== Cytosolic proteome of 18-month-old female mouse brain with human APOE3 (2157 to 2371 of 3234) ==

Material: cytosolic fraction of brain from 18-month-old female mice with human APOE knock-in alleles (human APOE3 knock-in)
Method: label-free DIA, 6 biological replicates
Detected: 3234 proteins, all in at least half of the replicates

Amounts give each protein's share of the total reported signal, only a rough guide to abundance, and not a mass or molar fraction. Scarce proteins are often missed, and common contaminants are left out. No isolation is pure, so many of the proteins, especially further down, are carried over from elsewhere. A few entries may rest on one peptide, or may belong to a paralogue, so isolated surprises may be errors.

Cul4a: 36 ppm; Slc4a10: 36 ppm, known location: basolateral cell membrane and apical cell membrane; Ehd4: 36 ppm, known location: early endosome membrane and recycling endosome membrane; Trappc4: 36 ppm, known location: postsynaptic cell membrane and Golgi; Ttc3: 36 ppm, found in 3 of 6, known location: nucleus and cytoplasm; Pacs2: 36 ppm, known location: endoplasmic reticulum and mitochondrion; Dnajc8: 36 ppm, known location: nucleus; Exoc4: 36 ppm, known location: midbody and midbody ring; Eif2b4: 36 ppm, known location: cytoplasm and cytosol; Rab12: 36 ppm, known location: recycling endosome membrane and lysosome; Pcsk1n: 36 ppm, known location: secreted and Golgi; Plcb3: 36 ppm, known location: cytoplasm and membrane; Sarm1: 36 ppm, known location: cytoplasm and cell projection; Ube2h: 36 ppm, found in 3 of 6; Nde1: 36 ppm, found in 3 of 6, known location: cytoplasm and cytoskeleton; Gstm3: 36 ppm, known location: cytoplasm; Naa25: 36 ppm, known location: cytoplasm; Ube4a: 36 ppm, known location: cytoplasm; Ptprn: 35 ppm, known location: membrane and cytoplasmic vesicle; Glg1: 35 ppm, known location: cell membrane and Golgi; Mcee: 35 ppm, known location: mitochondrion; Stk38l: 35 ppm, known location: cytoplasm and cytoskeleton; Lgi3: 35 ppm, known location: secreted and cytoplasmic vesicle.
Csnk1d: 35 ppm, known location: cytoplasm and nucleus; Nrxn1: 35 ppm, known location: presynaptic cell membrane; Iqsec1: 35 ppm, known location: cytoplasm and nucleus; Aspscr1: 35 ppm, known location: endomembrane system and endoplasmic reticulum; Dnajb11: 35 ppm, known location: endoplasmic reticulum; Elavl3: 35 ppm, found in 3 of 6; Babam1: 35 ppm, known location: cytoplasm and nucleus; Tmx3: 35 ppm, known location: endoplasmic reticulum; Snap29: 35 ppm, known location: cytoplasm and Golgi; Tspan7: 35 ppm, known location: membrane; Reps2: 35 ppm, known location: cytoplasm; Arfip2: 35 ppm, known location: Golgi; Yrdc: 34 ppm, known location: cytoplasm and mitochondrion; Mocs3: 34 ppm, known location: cytoplasm and cytosol; Cox5a: 34 ppm, known location: mitochondrion; Cntn2: 34 ppm, known location: cell membrane; Gdpd1: 34 ppm, known location: cytoplasm and membrane; Rad23a: 34 ppm, known location: nucleus; Map2k2: 34 ppm, known location: cytoplasm and membrane; Dip2a: 34 ppm, known location: cell membrane and mitochondrion; Numb: 34 ppm, known location: cell membrane and endosome membrane; Dock3: 34 ppm, known location: cytoplasm; Itpk1: 34 ppm.
Dpp9: 34 ppm, found in 3 of 6, known location: cytoplasm and cytosol; Rbm14: 34 ppm, known location: nucleus and nucleolus; Eif2b2: 34 ppm, known location: cytoplasm and cytosol; Fundc1: 34 ppm, known location: mitochondrion; Nomo1: 34 ppm, known location: endoplasmic reticulum; Fkbp8: 34 ppm, known location: mitochondrion; Gys1: 34 ppm, found in 3 of 6; Galm: 34 ppm, known location: cytoplasm; G3bp1: 34 ppm, known location: cytoplasm and cytosol; Ank3: 34 ppm, known location: cytoplasm and cytoskeleton; Naprt: 34 ppm, known location: cytoplasm and cytosol; Eef1e1: 33 ppm, known location: cytoplasm and nucleus; Sec23ip: 33 ppm, known location: cytoplasmic vesicle and copii-coated vesicle membrane; Ppm1g: 33 ppm, known location: nucleus and membrane; Dpp7: 33 ppm, known location: lysosome and cytoplasmic vesicle; Aldh18a1: 33 ppm, known location: mitochondrion; Trim9: 33 ppm, known location: cytoplasm and cell projection; Nudt21: 33 ppm, known location: nucleus and cytoplasm; Ppat: 33 ppm; Uncharacterized protein C11orf97 homolog (Q9DAE7): 33 ppm, found in 3 of 6, known location: cytoplasm and cytoskeleton; Commd3: 33 ppm, found in 3 of 6, known location: cytoplasm and nucleus; Brcc3: 33 ppm, known location: nucleus and cytoplasm; Atp5pd: 33 ppm, known location: mitochondrion.
Tsc1: 33 ppm, known location: lysosome and cytoplasm; Hdac2: 33 ppm, known location: nucleus and cytoplasm; Ccny: 33 ppm, known location: cell membrane; Arfgef1: 33 ppm, known location: cytoplasm and perinuclear region; Cirbp: 33 ppm, known location: nucleus and nucleoplasm; Atl2: 33 ppm, known location: endoplasmic reticulum; Tbcc: 33 ppm, known location: cytoplasm; Kcnj10: 33 ppm, known location: membrane and basolateral cell membrane; Lnpk: 33 ppm, known location: endoplasmic reticulum; Heatr5b: 33 ppm, known location: cytoplasm and perinuclear region; Tfrc: 33 ppm, known location: cell membrane and melanosome; Copg2: 33 ppm, known location: cytoplasm and cytosol; Ptpn5: 33 ppm, known location: endoplasmic reticulum and cytoplasm; Eml1: 33 ppm, found in 3 of 6, known location: cytoplasm and perinuclear region; Atp6ap2: 32 ppm, known location: endoplasmic reticulum and lysosome; Rnaseh2a: 32 ppm, found in 3 of 6, known location: nucleus; Naga: 32 ppm, known location: lysosome; Sbds: 32 ppm, known location: cytoplasm and nucleus; Cmbl: 32 ppm, known location: cytoplasm and cytosol; Prrc2a: 32 ppm, known location: cytoplasm and nucleus; Ago2: 32 ppm, found in 3 of 6, known location: cytoplasm and p-body; Elob: 32 ppm, found in 4 of 6, known location: nucleus; Usp24: 32 ppm.
Srprb: 32 ppm, known location: endoplasmic reticulum; Galk2: 32 ppm; Rabggtb: 32 ppm; Cpne5: 32 ppm, known location: perikaryon and cell projection; Macrod2: 32 ppm, known location: nucleus; Vkorc1l1: 32 ppm, known location: endoplasmic reticulum; Clns1a: 32 ppm, known location: cytoplasm and cytosol; Rlbp1: 32 ppm, known location: cytoplasm; Arih1: 32 ppm, known location: cytoplasm and nucleus; Manf: 32 ppm, known location: secreted and endoplasmic reticulum; Pgbd5: 32 ppm, known location: nucleus; Phb2: 31 ppm, known location: mitochondrion and cytoplasm; Exoc6b: 31 ppm; Gabrb2: 31 ppm, found in 3 of 6, known location: postsynaptic cell membrane and cell membrane; Sfxn3: 31 ppm, known location: mitochondrion; Stxbp6: 31 ppm, known location: cytoplasm and membrane; Kyat3: 31 ppm; Edc4: 31 ppm, known location: cytoplasm and p-body; Arhgef9: 31 ppm, known location: cytoplasm and postsynaptic density; Kifap3: 31 ppm; Rtn4ip1: 31 ppm, known location: mitochondrion; Fxr1: 31 ppm, known location: cytoplasm and cytoplasmic ribonucleoprotein granule; Nt5dc3: 31 ppm.
Lmtk3: 31 ppm, known location: membrane and cell projection; Emc1: 31 ppm, known location: endoplasmic reticulum; Atxn2l: 31 ppm, known location: membrane and cytoplasm; Pef1: 31 ppm, known location: cytoplasm and endoplasmic reticulum; Sez6l2: 31 ppm, known location: cell membrane and endoplasmic reticulum; Mapk8ip3: 31 ppm, known location: cytoplasm and Golgi; Bola2: 31 ppm, known location: cytoplasm and nucleus; Rnf123: 31 ppm, known location: cytoplasm; Ndufa6: 31 ppm, known location: mitochondrion; Aldh16a1: 31 ppm, found in 3 of 6; Mapk9: 31 ppm, known location: cytoplasm and nucleus; Lpgat1: 31 ppm, known location: endoplasmic reticulum; Commd5: 31 ppm, known location: nucleus and cytoplasm; Entpd2: 30 ppm, found in 3 of 6, known location: cell membrane; Pnck: 30 ppm, known location: cytoplasm and nucleus; Amer2: 30 ppm, known location: cell membrane; Ddx17: 30 ppm, known location: nucleus and nucleolus; Anks1b: 30 ppm, known location: cytoplasm and nucleus; Dmwd: 30 ppm, known location: cytoplasm and nucleus; Mark2: 30 ppm, known location: cell membrane and lateral cell membrane; Phka1: 30 ppm, known location: cell membrane; Mthfd1l: 30 ppm, known location: mitochondrion; Strip1: 30 ppm, found in 3 of 6, known location: cytoplasm.
Rabepk: 30 ppm, known location: cytoplasm and endosome membrane; Btbd18: 30 ppm, found in 3 of 6, known location: nucleus; Gnat2: 30 ppm, found in 3 of 6, known location: cell projection and cilium; Bpgm: 30 ppm; Cox4i1: 30 ppm, known location: mitochondrion; Xdh: 30 ppm, known location: cytoplasm and peroxisome; Vps16: 30 ppm, known location: late endosome membrane and lysosome; Kcnc3: 30 ppm, found in 3 of 6, known location: cell membrane and presynaptic cell membrane; Sart3: 30 ppm, known location: nucleus and nucleoplasm; Pdlim1: 30 ppm, found in 3 of 6, known location: cytoplasm and cytoskeleton; Tnfaip8: 30 ppm, known location: cytoplasm; Scpep1: 30 ppm, found in 5 of 6, known location: secreted; Rgs10: 30 ppm, known location: cytoplasm and cytosol; Naa50: 30 ppm, found in 3 of 6, known location: cytoplasm and nucleus; Nfs1: 29 ppm, known location: mitochondrion; Ankrd17: 29 ppm, known location: cytoplasm and nucleus; Ctsl: 29 ppm, known location: lysosome and apical cell membrane; Apip: 29 ppm, found in 3 of 6, known location: cytoplasm; Mtfr1l: 29 ppm, known location: mitochondrion; Ephx1: 29 ppm, found in 3 of 6, known location: microsome membrane and endoplasmic reticulum; Aldh3a2: 29 ppm, known location: membrane and microsome membrane; Mtch2: 29 ppm, known location: mitochondrion; Lsm4: 29 ppm, found in 3 of 6, known location: nucleus.
Rbmxl1: 29 ppm, found in 3 of 6, known location: nucleus; Pgrmc2: 29 ppm, known location: membrane and nucleus; Clpp: 29 ppm, known location: mitochondrion; Prrc2b: 29 ppm; Itm2c: 29 ppm, found in 3 of 6, known location: lysosome and cell membrane; Rac2: 29 ppm, known location: cytoplasm and membrane; Ppp6c: 29 ppm, found in 5 of 6, known location: mitochondrion and cytoplasm; Abcf1: 29 ppm, known location: cytoplasm and nucleus; Thnsl1: 29 ppm, found in 3 of 6; Dcxr: 29 ppm, known location: membrane and apical cell membrane; Plxna1: 29 ppm, known location: cell membrane; Slc44a1: 29 ppm, known location: cell membrane and mitochondrion; Ctbp2: 29 ppm, found in 4 of 6, known location: nucleus and synapse; Sat2: 29 ppm, known location: cytoplasm; Pde12: 29 ppm, known location: mitochondrion; App: 29 ppm, known location: cell membrane and membrane; Bltp3b: 29 ppm, known location: cytoplasm and cytosol; Fdxr: 29 ppm, known location: mitochondrion; Top2b: 29 ppm, found in 3 of 6, known location: nucleus and nucleolus; C2cd4c: 28 ppm; Rcn1: 28 ppm, known location: endoplasmic reticulum; Fam241b: 28 ppm, found in 3 of 6, known location: membrane; Oxsm: 28 ppm, known location: mitochondrion.
Fbxl15: 28 ppm, known location: cytoplasm; Nt5m: 28 ppm, known location: mitochondrion; Esyt1: 28 ppm, known location: endoplasmic reticulum and cell membrane; Eif5b: 28 ppm, found in 3 of 6, known location: cytoplasm; Vgf: 28 ppm, known location: secreted and cytoplasmic vesicle; Fam120c: 28 ppm, found in 3 of 6; Rhot1: 28 ppm, found in 5 of 6, known location: mitochondrion; Atp5mf: 28 ppm, found in 5 of 6, known location: mitochondrion; Ndufs2: 28 ppm, known location: mitochondrion; Ankh: 28 ppm, known location: cell membrane; Letm1: 28 ppm, found in 5 of 6, known location: mitochondrion; Stk11: 28 ppm, known location: nucleus and cytoplasm; Lin7c: 28 ppm, found in 3 of 6, known location: cell membrane and basolateral cell membrane; Nova1: 28 ppm, known location: nucleus; Vps13a: 28 ppm, known location: mitochondrion and endoplasmic reticulum; Arpp19: 28 ppm, known location: cytoplasm; Pfdn6: 28 ppm, found in 3 of 6; Gdap1: 28 ppm, known location: mitochondrion and cytoplasm; Iqgap2: 28 ppm; Cep170b: 28 ppm, found in 3 of 6, known location: cytoplasm and cytoskeleton; Sgpl1: 28 ppm, known location: endoplasmic reticulum; Ppip5k1: 28 ppm, known location: cytoplasm and cytosol; Opalin: 28 ppm, known location: cell membrane.
Mb: 27 ppm, found in 5 of 6, known location: cytoplasm and sarcoplasm; Cfdp1: 27 ppm, known location: chromosome and centromere; Arfip1: 27 ppm, known location: Golgi; Cat: 27 ppm, known location: peroxisome; Stat5b: 27 ppm, known location: cytoplasm and nucleus; Gpr158: 27 ppm, found in 3 of 6, known location: cell membrane and postsynaptic cell membrane; Larp1: 27 ppm, known location: cytoplasm and cytoplasmic granule; Slc1a4: 27 ppm, found in 5 of 6, known location: membrane and melanosome.